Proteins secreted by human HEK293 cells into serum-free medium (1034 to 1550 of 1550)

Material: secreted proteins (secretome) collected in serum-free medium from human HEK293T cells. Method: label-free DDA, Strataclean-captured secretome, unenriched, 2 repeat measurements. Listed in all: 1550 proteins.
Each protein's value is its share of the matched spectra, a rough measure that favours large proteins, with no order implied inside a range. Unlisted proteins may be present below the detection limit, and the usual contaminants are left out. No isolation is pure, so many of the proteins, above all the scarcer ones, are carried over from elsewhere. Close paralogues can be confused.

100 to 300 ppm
Symbol	Description
AASDHPPT	L-aminoadipate-semialdehyde dehydrogenase-phosphopantetheinyl transferase
ABCA12	Glucosylceramide transporter ABCA12
AK2	Adenylate kinase 2, mitochondrial
ANG	Angiogenin
ARCN1	Coatomer subunit delta
ARF6	ADP-ribosylation factor 6
ARRDC1	Arrestin domain-containing protein 1
ATAD2	ATPase family AAA domain-containing protein 2
ATP1A2	Sodium/potassium-transporting ATPase subunit alpha-2
ATP1B1	Sodium/potassium-transporting ATPase subunit beta-1
CHMP4B	Charged multivesicular body protein 4b
CNN3	Calponin-3
CPNE3	Copine-3
CYRIB	CYFIP-related Rac1 interactor B
DCTN2	Dynactin subunit 2
DCTPP1	dCTP pyrophosphatase 1
DST	Dystonin
ERBB3	Receptor tyrosine-protein kinase erbB-3
ERH	Enhancer of rudimentary homolog
EXOSC2	Exosome complex component RRP4
FKRP	Ribitol 5-phosphate transferase FKRP
GALNT18	Polypeptide N-acetylgalactosaminyltransferase 18
GLCE	D-glucuronyl C5-epimerase
GRPEL1	GrpE protein homolog 1, mitochondrial
HDGF	Hepatoma-derived growth factor
HK1	Hexokinase-1
HMCN2	Hemicentin-2
HNRNPA0	Heterogeneous nuclear ribonucleoprotein A0
HS3ST3B1/HS3ST3A1	Heparan sulfate glucosamine 3-O-sulfotransferase 3B1
HSPA2	Heat shock-related 70 kDa protein 2
HUWE1	E3 ubiquitin-protein ligase HUWE1
KPNA6	Importin subunit alpha-7
LCORL	Ligand-dependent nuclear receptor corepressor-like protein
LCP1	Plastin-2
LDLR	Low-density lipoprotein receptor
MAD2L1	Mitotic spindle assembly checkpoint protein MAD2A
MAPK13	Mitogen-activated protein kinase 13
MESD	LRP chaperone MESD
MTPN	Myotrophin
MTREX	Exosome RNA helicase MTR4
MYBBP1A	Myb-binding protein 1A
MYH3	Myosin-3
NDST1	Bifunctional heparan sulfate N-deacetylase/N-sulfotransferase 1
NUP205	Nuclear pore complex protein Nup205
PAFAH1B1	Platelet-activating factor acetylhydrolase IB subunit beta
PFN2	Profilin-2
PLXDC2	Plexin domain-containing protein 2
PRTG	Protogenin
PSIP1	PC4 and SFRS1-interacting protein
QPCTL	Glutaminyl-peptide cyclotransferase-like protein
RBL1	Retinoblastoma-like protein 1
RBM8A	RNA-binding protein 8A
RPL23A	Large ribosomal subunit protein uL23
RPL24	Large ribosomal subunit protein eL24
RPL32	Large ribosomal subunit protein eL32
RPS26	Small ribosomal subunit protein eS26
SCG3	Secretogranin-3
SERPINA4	Kallistatin
SHBG	Sex hormone-binding globulin
SNRPD3	Small nuclear ribonucleoprotein Sm D3
SORD	Sorbitol dehydrogenase
SRRT	Serrate RNA effector molecule homolog
SRSF3	Serine/arginine-rich splicing factor 3
SRSF7	Serine/arginine-rich splicing factor 7
TAF15	TATA-binding protein-associated factor 2N
TARDBP	TAR DNA-binding protein 43
TIAM2	Rho guanine nucleotide exchange factor TIAM2
TIGAR	Fructose-2,6-bisphosphatase TIGAR
TPM4	Tropomyosin alpha-4 chain
TPP1	Tripeptidyl-peptidase 1
TRMT112	Multifunctional methyltransferase subunit TRM112-like protein
TSG101	Tumor susceptibility gene 101 protein
TUBA1A	Tubulin alpha-1A chain
TWSG1	Twisted gastrulation protein homolog 1
UBR4	E3 ubiquitin-protein ligase UBR4
VBP1	Prefoldin subunit 3
VDAC2	Non-selective voltage-gated ion channel VDAC2
VPS13A	Intermembrane lipid transfer protein VPS13A
VTA1	Vacuolar protein sorting-associated protein VTA1 homolog

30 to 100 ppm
Gene name	Name
ABCA3	Phospholipid-transporting ATPase ABCA3
ABCF2	ATP-binding cassette sub-family F member 2
ABHD14A	Protein ABHD14A
ABRACL	Costars family protein ABRACL
ACBD3	Golgi resident protein GCP60
ACIN1	Apoptotic chromatin condensation inducer in the nucleus
ACOT7	Cytosolic acyl coenzyme A thioester hydrolase
ACP1	Low molecular weight phosphotyrosine protein phosphatase
ACSM3	Acyl-coenzyme A synthetase ACSM3, mitochondrial
ACTBL2	Beta-actin-like protein 2
ADAM22	Disintegrin and metalloproteinase domain-containing protein 22
ADAM23	Disintegrin and metalloproteinase domain-containing protein 23
ADAMTS3	A disintegrin and metalloproteinase with thrombospondin motifs 3
ADGRL1	Adhesion G protein-coupled receptor L1
ADK	Adenosine kinase
ADPGK	ADP-dependent glucokinase
AFDN	Afadin
AIMP1	Aminoacyl tRNA synthase complex-interacting multifunctional protein 1
AK1	Adenylate kinase isoenzyme 1
AKAP6	A-kinase anchor protein 6
ALCAM	CD166 antigen
ALYREF	THO complex subunit 4
AMOT	Angiomotin
ANK3	Ankyrin-3
ANKRD12	Ankyrin repeat domain-containing protein 12
AP1G1	AP-1 complex subunit gamma-1
AP1M1	AP-1 complex subunit mu-1
AP2A1	AP-2 complex subunit alpha-1
AP2M1	AP-2 complex subunit mu
AP3D1	AP-3 complex subunit delta-1
ARL3	ADP-ribosylation factor-like protein 3
ARPC1A	Actin-related protein 2/3 complex subunit 1A
ASAH1	Acid ceramidase
ATG2B	Autophagy-related protein 2 homolog B
ATP4A	Potassium-transporting ATPase alpha chain 1
ATP5PB	ATP synthase peripheral stalk subunit b, mitochondrial
ATP5PO	ATP synthase peripheral stalk subunit OSCP, mitochondrial
ATP7A	Copper-transporting ATPase 1
B3GALT6	Beta-1,3-galactosyltransferase 6
BANF1	Barrier-to-autointegration factor
BLVRA	Biliverdin reductase A
BLVRB	Flavin reductase (NADPH)
BMP6	Bone morphogenetic protein 6
BMP8B	Bone morphogenetic protein 8B
BPTF	Nucleosome-remodeling factor subunit BPTF
BRCA2	Breast cancer type 2 susceptibility protein
C1QTNF3	Complement C1q tumor necrosis factor-related protein 3
CAB39	Calcium-binding protein 39
CACNA1H	Voltage-dependent T-type calcium channel subunit alpha-1H
CACNA1S	Voltage-dependent L-type calcium channel subunit alpha-1S
CALD1	Caldesmon
CAPRIN1	Caprin-1
CARS1	Cysteine--tRNA ligase, cytoplasmic
CCDC124	Coiled-coil domain-containing protein 124
CCDC191	Coiled-coil domain-containing protein 191
CD151	CD151 antigen
CD2AP	CD2-associated protein
CD59	CD59 glycoprotein
CD82	CD82 antigen
CDH1	Cadherin-1
CDK2	Cyclin-dependent kinase 2
CDV3	Protein CDV3 homolog
CEP295	Centrosomal protein of 295 kDa
CHD3	Chromodomain-helicase-DNA-binding protein 3
CHGA	Chromogranin-A
CHMP1B	Charged multivesicular body protein 1b
CHMP5	Charged multivesicular body protein 5
CHRDL1	Chordin-like protein 1
CHST6	Carbohydrate sulfotransferase 6
CHSY1	Chondroitin sulfate synthase 1
CHSY3	Chondroitin sulfate synthase 3
CLCN7	H(+)/Cl(-) exchange transporter 7
CLTCL1	Clathrin heavy chain 2
CNDP2	Cytosolic non-specific dipeptidase
CNP	2',3'-cyclic-nucleotide 3'-phosphodiesterase
CNPY2	Protein canopy homolog 2
CNTNAP3	Contactin-associated protein-like 3
COL1A2	Collagen alpha-2(I) chain
COPE	Coatomer subunit epsilon
COPS2	COP9 signalosome complex subunit 2
COPS3	COP9 signalosome complex subunit 3
COPS4	COP9 signalosome complex subunit 4
COPZ1	Coatomer subunit zeta-1
COTL1	Coactosin-like protein
COX16	Cytochrome c oxidase assembly protein COX16 homolog, mitochondrial
COX4I1	Cytochrome c oxidase subunit 4 isoform 1, mitochondrial
CPAMD8	C3 and PZP-like alpha-2-macroglobulin domain-containing protein 8
CPB2	Carboxypeptidase B2
CPN1	Carboxypeptidase N catalytic chain
CPNE1	Copine-1
CR2	Complement receptor type 2
CRISPLD1	Cysteine-rich secretory protein LCCL domain-containing 1
CRKL	Crk-like protein
CSPG4	Chondroitin sulfate proteoglycan 4
CSTF3	Cleavage stimulation factor subunit 3
CTBP2	C-terminal-binding protein 2
CTH	Cystathionine gamma-lyase
CTNNA2	Catenin alpha-2
CTNNB1	Catenin beta-1
CTNND1	Catenin delta-1
CTSF	Cathepsin F
CUL2	Cullin-2
CUL9	Cullin-9
CXCL16	C-X-C motif chemokine 16
CYB5R3	NADH-cytochrome b5 reductase 3
CYCS	Cytochrome c
DCDC1	Doublecortin domain-containing protein 1
DCTN1	Dynactin subunit 1
DDOST	Dolichyl-diphosphooligosaccharide--protein glycosyltransferase 48 kDa subunit
DDRGK1	DDRGK domain-containing protein 1
DDX19B	ATP-dependent RNA helicase DDX19B
DDX39A	ATP-dependent RNA helicase DDX39A
DEK	Protein DEK
DGAT1	Diacylglycerol O-acyltransferase 1
DHFR	Dihydrofolate reductase
DKK3	Dickkopf-related protein 3
DMD	Dystrophin
DNAH1	Dynein axonemal heavy chain 1
DNAH11	Dynein axonemal heavy chain 11
DNAH7	Dynein axonemal heavy chain 7
DNAH8	Dynein axonemal heavy chain 8
DNAH9	Dynein axonemal heavy chain 9
DNAJA4	DnaJ homolog subfamily A member 4
DNAJB1	DnaJ homolog subfamily B member 1
DNAJB11	DnaJ homolog subfamily B member 11
DNAJC10	DnaJ homolog subfamily C member 10
DNAJC13	DnaJ homolog subfamily C member 13
DNAJC7	DnaJ homolog subfamily C member 7
DNMT1	DNA (cytosine-5)-methyltransferase 1
DNPH1	5-hydroxymethyl-dUMP N-hydrolase
DOCK1	Dedicator of cytokinesis protein 1
DPY30	Protein dpy-30 homolog
DRG1	Developmentally-regulated GTP-binding protein 1
DSP	Desmoplakin
DUOX2	Dual oxidase 2
DUSP3	Dual specificity protein phosphatase 3
DYNC1I2	Cytoplasmic dynein 1 intermediate chain 2
DYNC2H1	Cytoplasmic dynein 2 heavy chain 1
ECHS1	Enoyl-CoA hydratase, mitochondrial
ECT2L	Epithelial cell-transforming sequence 2 oncogene-like
EEF1A2	Elongation factor 1-alpha 2
EFNB2	Ephrin-B2
EIF2A	Eukaryotic translation initiation factor 2A
EIF2B1	Translation initiation factor eIF2B subunit alpha
EIF3H	Eukaryotic translation initiation factor 3 subunit H
EIF3J	Eukaryotic translation initiation factor 3 subunit J
EIF4B	Eukaryotic translation initiation factor 4B
EIF4E	Eukaryotic translation initiation factor 4E
EIF4G2	Eukaryotic translation initiation factor 4 gamma 2
EIF4G3	Eukaryotic translation initiation factor 4 gamma 3
EIF5	Eukaryotic translation initiation factor 5
EIF5B	Eukaryotic translation initiation factor 5B
ELAC2	Zinc phosphodiesterase ELAC protein 2
ENSA	Alpha-endosulfine
ENTPD6	Ectonucleoside triphosphate diphosphohydrolase 6
EPHB2	Ephrin type-B receptor 2
EPHB4	Ephrin type-B receptor 4
F8	Coagulation factor VIII
FAM3A	Protein FAM3A
FARSA	Phenylalanine--tRNA ligase alpha subunit
FAT1	Protocadherin Fat 1
FAU	Ubiquitin-like FUBI-ribosomal protein eS30 fusion protein
FBN3	Fibrillin-3
FGD4	FYVE, RhoGEF and PH domain-containing protein 4
FGFR1	Fibroblast growth factor receptor 1
FH	Fumarate hydratase, mitochondrial
FKBP3	Peptidyl-prolyl cis-trans isomerase FKBP3
FLRT3	Leucine-rich repeat transmembrane protein FLRT3
FLT1	Vascular endothelial growth factor receptor 1
FRY	Protein furry homolog
FTO	Alpha-ketoglutarate-dependent dioxygenase FTO
FXR1	RNA-binding protein FXR1
FYN	Tyrosine-protein kinase Fyn
G3BP2	Ras GTPase-activating protein-binding protein 2
GAA	Lysosomal alpha-glucosidase
GABBR1	Gamma-aminobutyric acid type B receptor subunit 1
GALNT5	Polypeptide N-acetylgalactosaminyltransferase 5
GLG1	Golgi apparatus protein 1
GLUD1	Glutamate dehydrogenase 1, mitochondrial
GMFB	Glia maturation factor beta
GNG12	Guanine nucleotide-binding protein G(I)/G(S)/G(O) subunit gamma-12
GNPDA1	Glucosamine-6-phosphate deaminase 1
GNPNAT1	Glucosamine 6-phosphate N-acetyltransferase
GNPTG	N-acetylglucosamine-1-phosphotransferase subunit gamma
GOLGA4	Golgin subfamily A member 4
GOLIM4	Golgi integral membrane protein 4
GPC6	Glypican-6
GPS1	COP9 signalosome complex subunit 1
GPX6	Glutathione peroxidase 6
GRB7	Growth factor receptor-bound protein 7
GSK3A/GSK3B	Glycogen synthase kinase-3 alpha
GSR	Glutathione reductase, mitochondrial
GSS	Glutathione synthetase
GSTM3	Glutathione S-transferase Mu 3
GXYLT1	Glucoside xylosyltransferase 1
GYS1	Glycogen [starch] synthase, muscle
HCFC1	Host cell factor 1
HDLBP	Vigilin
HELZ2	3'-5' exoribonuclease HELZ2
HGFAC	Hepatocyte growth factor activator serine protease
HIVEP2	Transcription factor HIVEP2
HMGB3	High mobility group protein B3
HMGN1	Non-histone chromosomal protein HMG-14
HMOX2	Heme oxygenase 2
HNRNPH2	Heterogeneous nuclear ribonucleoprotein H2
HNRNPR	Heterogeneous nuclear ribonucleoprotein R
HNRNPUL2	Heterogeneous nuclear ribonucleoprotein U-like protein 2
HSBP1	Heat shock factor-binding protein 1
HSP90AA5P	Putative heat shock protein HSP 90-alpha A5
HSPA1L	Heat shock 70 kDa protein 1-like
IDH1	Isocitrate dehydrogenase [NADP] cytoplasmic
IDH3A	Isocitrate dehydrogenase [NAD] subunit alpha, mitochondrial
IGDCC3	Immunoglobulin superfamily DCC subclass member 3
IGFBP4	Insulin-like growth factor-binding protein 4
IGFBP7	Insulin-like growth factor-binding protein 7
ITGB1	Integrin beta-1
JUP	Junction plakoglobin
KIF13A	Kinesin-like protein KIF13A
KIF15	Kinesin-like protein KIF15
KIF16B	Kinesin-like protein KIF16B
KIF5B	Kinesin-1 heavy chain
KPNA4	Importin subunit alpha-3
LACTB2	Endoribonuclease LACTB2
LCT	Lactase/phlorizin hydrolase
LMNB2	Lamin-B2
LRRC37A3	Leucine-rich repeat-containing protein 37A3
LRRC59	Leucine-rich repeat-containing protein 59
LSM12	Protein LSM12
LSM2	U6 snRNA-associated Sm-like protein LSm2
LSR	Lipolysis-stimulated lipoprotein receptor
LTBP4	Latent-transforming growth factor beta-binding protein 4
LUC7L3	Luc7-like protein 3
MACF1	Microtubule-actin cross-linking factor 1, isoforms 1/2/3/4/5
MAGED2	Melanoma-associated antigen D2
MAN1B1	Endoplasmic reticulum mannosyl-oligosaccharide 1,2-alpha-mannosidase
MAN2A2	Alpha-mannosidase 2x
MANBA	Beta-mannosidase
MANEA	Glycoprotein endo-alpha-1,2-mannosidase
MANF	Mesencephalic astrocyte-derived neurotrophic factor
MAP2K1	Dual specificity mitogen-activated protein kinase kinase 1
MARCKSL1	MARCKS-related protein
MAT2B	Methionine adenosyltransferase 2 subunit beta
MATN3	Matrilin-3
MCAM	Cell surface glycoprotein MUC18
MCTP1	Multiple C2 and transmembrane domain-containing protein 1
MED24	Mediator of RNA polymerase II transcription subunit 24
MELTF	Melanotransferrin
MENT	Protein MENT
MIA3	Transport and Golgi organization protein 1 homolog
MITD1	MIT domain-containing protein 1
MOB1B/MOB1A	MOB kinase activator 1B
MOXD1	DBH-like monooxygenase protein 1
MPST	3-mercaptopyruvate sulfurtransferase
MRI1	Methylthioribose-1-phosphate isomerase
MROH2B	Maestro heat-like repeat-containing protein family member 2B
MRTO4	mRNA turnover protein 4 homolog
MSH2	DNA mismatch repair protein Msh2
MT-CO2	Cytochrome c oxidase subunit 2
MTMR2	Phosphatidylinositol-3,5-bisphosphate 3-phosphatase MTMR2
MVB12A	Multivesicular body subunit 12A
MVB12B	Multivesicular body subunit 12B
MYBL2	Myb-related protein B
MYH14	Myosin-14
MYL12B/MYL12A	Myosin regulatory light chain 12B
MYO18B	Unconventional myosin-XVIIIb
MYO1A	Unconventional myosin-Ia
MYO1E	Unconventional myosin-Ie
NANS	N-acetylneuraminate-9-phosphate synthase
NAP1L4	Nucleosome assembly protein 1-like 4
NCAPD2	Condensin complex subunit 1
NCAPG	Condensin complex subunit 3
NCAPH	Condensin complex subunit 2
NCKAP1	Nck-associated protein 1
NF1	Neurofibromin
NFASC	Neurofascin
NHERF1	Na(+)/H(+) exchange regulatory cofactor NHE-RF1
NOMO2	BOS complex subunit NOMO2
NOP56	Nucleolar protein 56
NOP58	Nucleolar protein 58
NRAS	GTPase NRas
NRCAM	Neuronal cell adhesion molecule
NRDC	Nardilysin
NRXN3	Neurexin-3
NSDHL	Sterol-4-alpha-carboxylate 3-dehydrogenase, decarboxylating
NSF	Vesicle-fusing ATPase
NSFL1C	NSFL1 cofactor p47
NSUN2	RNA cytosine C(5)-methyltransferase NSUN2
NUP210	Nuclear pore membrane glycoprotein 210
OBSL1	Obscurin-like protein 1
OGT	UDP-N-acetylglucosamine--peptide N-acetylglucosaminyltransferase 110 kDa subunit
PABPC1L	Polyadenylate-binding protein 1-like
PABPC4	Polyadenylate-binding protein 4
PAK1	Serine/threonine-protein kinase PAK 1
PDAP1	28 kDa heat- and acid-stable phosphoprotein
PDCD6	Programmed cell death protein 6
PDE4DIP	Myomegalin
PDXK	Pyridoxal kinase
PDZD2	PDZ domain-containing protein 2
PFDN5	Prefoldin subunit 5
PGLS	6-phosphogluconolactonase
PGM2	Phosphopentomutase
PGM3	Phosphoacetylglucosamine mutase
PGP	Glycerol-3-phosphate phosphatase
PIN4	Peptidyl-prolyl cis-trans isomerase NIMA-interacting 4
PLAA	Phospholipase A-2-activating protein
PLCB3	1-phosphatidylinositol 4,5-bisphosphate phosphodiesterase beta-3
POLR2E	DNA-directed RNA polymerases I, II, and III subunit RPABC1
POMGNT1	Protein O-linked-mannose beta-1,2-N-acetylglucosaminyltransferase 1
PPIF	Peptidyl-prolyl cis-trans isomerase F, mitochondrial
PPP2R2A	Serine/threonine-protein phosphatase 2A 55 kDa regulatory subunit B alpha isoform
PPP5C	Serine/threonine-protein phosphatase 5
PRKAR2A	cAMP-dependent protein kinase type II-alpha regulatory subunit
PRNP	Major prion protein
PRPSAP2	Phosphoribosyl pyrophosphate synthase-associated protein 2
PRX	Periaxin
PSMD10	26S proteasome non-ATPase regulatory subunit 10
PSMD7	26S proteasome non-ATPase regulatory subunit 7
PSMD8	26S proteasome non-ATPase regulatory subunit 8
PSME2	Proteasome activator complex subunit 2
PSPC1	Paraspeckle component 1
PSPH	Phosphoserine phosphatase
PTPA	Serine/threonine-protein phosphatase 2A activator
PTPRD	Receptor-type tyrosine-protein phosphatase delta
RAB10	Ras-related protein Rab-10
RAB14	Ras-related protein Rab-14
RAD23B	UV excision repair protein RAD23 homolog B
RALA	Ras-related protein Ral-A
RANBP6	Ran-binding protein 6
RAP2B	Ras-related protein Rap-2b
RBBP7	Histone-binding protein RBBP7
RBM14	RNA-binding protein 14
RBX1	E3 ubiquitin-protein ligase RBX1
RCN2	Reticulocalbin-2
RECQL	ATP-dependent DNA helicase Q1
REXO5	RNA exonuclease 5
RFC1	Replication factor C subunit 1
RFNG	Beta-1,3-N-acetylglucosaminyltransferase radical fringe
RGS9	Regulator of G-protein signaling 9
RMDN3	Regulator of microtubule dynamics protein 3
ROBO2	Roundabout homolog 2
ROR1	Inactive tyrosine-protein kinase transmembrane receptor ROR1
RPA2	Replication protein A 32 kDa subunit
RPL14	Large ribosomal subunit protein eL14
RPL35	Large ribosomal subunit protein uL29
RPL36	Large ribosomal subunit protein eL36
RPRD1A	Regulation of nuclear pre-mRNA domain-containing protein 1A
RPRD1B	Regulation of nuclear pre-mRNA domain-containing protein 1B
RPS25	Small ribosomal subunit protein eS25
RPS28	Small ribosomal subunit protein eS28
RRAS2	Ras-related protein R-Ras2
RRM2	Ribonucleoside-diphosphate reductase subunit M2
RSBN1	Lysine-specific demethylase 9
SBF1	Myotubularin-related protein 5
SBNO1	Protein strawberry notch homolog 1
SEC13	Protein SEC13 homolog
SEC22B	Vesicle-trafficking protein SEC22b
SEC23IP	SEC23-interacting protein
SELENOF	Selenoprotein F
SEMA3F	Semaphorin-3F
SF3A3	Splicing factor 3A subunit 3
SH3GL1	Endophilin-A2
SHPRH	E3 ubiquitin-protein ligase SHPRH
SHROOM3	Protein Shroom3
SKP1	S-phase kinase-associated protein 1
SLC29A1	Equilibrative nucleoside transporter 1
SLC33A1	Acetyl-coenzyme A transporter 1
SLC38A10	Solute carrier family 38 member 10
SLC44A1	Choline transporter-like protein 1
SLC7A5	Large neutral amino acids transporter small subunit 1
SLIT1	Slit homolog 1 protein
SMC2	Structural maintenance of chromosomes protein 2
SNAP23	Synaptosomal-associated protein 23
SNRPB2	U2 small nuclear ribonucleoprotein B''
SNX2	Sorting nexin-2
SNX3	Sorting nexin-3
SPEG	Striated muscle preferentially expressed protein kinase
SPG11	Spatacsin
SPINK2	Serine protease inhibitor Kazal-type 2
SRCAP	Helicase SRCAP
SSR4	Translocon-associated protein subunit delta
ST3GAL4	CMP-N-acetylneuraminate-beta-galactosamide-alpha-2,3-sialyltransferase 4
STK26	Serine/threonine-protein kinase 26
STMN2	Stathmin-2
STOM	Stomatin
STOML2	Stomatin-like protein 2, mitochondrial
STXBP3	Syntaxin-binding protein 3
TACC1	Transforming acidic coiled-coil-containing protein 1
TAP1	Antigen peptide transporter 1
TBCE	Tubulin-specific chaperone E
TCEA1	Transcription elongation factor A protein 1
TES	Testin
TGFB2	Transforming growth factor beta-2 proprotein
THBS4	Thrombospondin-4
THOP1	Thimet oligopeptidase
TIPRL	TIP41-like protein
TMED2	Transmembrane emp24 domain-containing protein 2
TMED3	Transmembrane emp24 domain-containing protein 3
TNFRSF12A	Tumor necrosis factor receptor superfamily member 12A
TNFRSF21	Tumor necrosis factor receptor superfamily member 21
TNPO3	Transportin-3
TPST1	Protein-tyrosine sulfotransferase 1
TRA2B	Transformer-2 protein homolog beta
TRIP13	Pachytene checkpoint protein 2 homolog
TSNAX	Translin-associated protein X
TSPAN4	Tetraspanin-4
TSPAN9	Tetraspanin-9
TUBA4A	Tubulin alpha-4A chain
TUBB2A	Tubulin beta-2A chain
TXNDC16	Thioredoxin domain-containing protein 16
TXNL1	Thioredoxin-like protein 1
TYMS	Thymidylate synthase
UAP1	UDP-N-acetylhexosamine pyrophosphorylase
UBAP2L	Ubiquitin-associated protein 2-like
UBE2I	SUMO-conjugating enzyme UBC9
UBE2O	(E3-independent) E2 ubiquitin-conjugating enzyme
UBN1	Ubinuclein-1
UFD1	Ubiquitin recognition factor in ER-associated degradation protein 1
UGP2	UTP--glucose-1-phosphate uridylyltransferase
ULBP3	UL16-binding protein 3
UNC45A	Protein unc-45 homolog A
USO1	General vesicular transport factor p115
USP37	Ubiquitin carboxyl-terminal hydrolase 37
USP9Y	Ubiquitin carboxyl-terminal hydrolase 9Y
UTP14A	U3 small nucleolar RNA-associated protein 14 homolog A
UTP25	U3 small nucleolar RNA-associated protein 25 homolog
UTRN	Utrophin
VAMP3	Vesicle-associated membrane protein 3
VPS28	Vacuolar protein sorting-associated protein 28 homolog
WDR1	WD repeat-containing protein 1
WDR6	tRNA (34-2'-O)-methyltransferase regulator WDR6
WIZ	Protein Wiz
XPNPEP1	Xaa-Pro aminopeptidase 1
XPO4	Exportin-4
XPO7	Exportin-7
XXYLT1	Xyloside xylosyltransferase 1
ZFHX4	Zinc finger homeobox protein 4
ZFYVE26	Zinc finger FYVE domain-containing protein 26
ZNF614	Zinc finger protein 614